Title: TCA-cycle and related organic acids in spinal cord of adult female mice on a low-fat diet

Adult female C57BL/6J mice were kept on a defined low-fat diet for about seven weeks, and pieces of spinal cord were snap frozen at harvest. A gas chromatography–mass spectrometry panel measured organic acids of the tricarboxylic acid (TCA) cycle along with lactate, glutamate, aspartate and 2-hydroxyglutarate. The study was part of a project that also included mice with a lumbosacral contusion–compression spinal cord injury, and whether these animals were injured is not stated.

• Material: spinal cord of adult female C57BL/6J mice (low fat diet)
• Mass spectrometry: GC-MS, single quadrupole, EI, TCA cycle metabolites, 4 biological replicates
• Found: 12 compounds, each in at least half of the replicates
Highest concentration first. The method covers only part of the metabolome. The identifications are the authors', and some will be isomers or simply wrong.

1. Lactic acid
2. Glutamic acid
3. Aspartic acid
4. Malic acid
5. Succinic acid
6. Citric acid
7. 2-Hydroxyglutaric acid
8. Fumaric acid
9. Isocitric acid
10. cis-Aconitic acid
11. 2-Oxoglutaric acid
12. Oxaloacetic acid

Lactate, glutamate and aspartate far exceed the TCA-cycle intermediates themselves, as expected for nervous tissue, where glutamate and aspartate are abundant amino acids and lactate builds up quickly after death. Oxaloacetate sits at the bottom because it is present at very low levels and is chemically unstable, so its value is best read as approximate.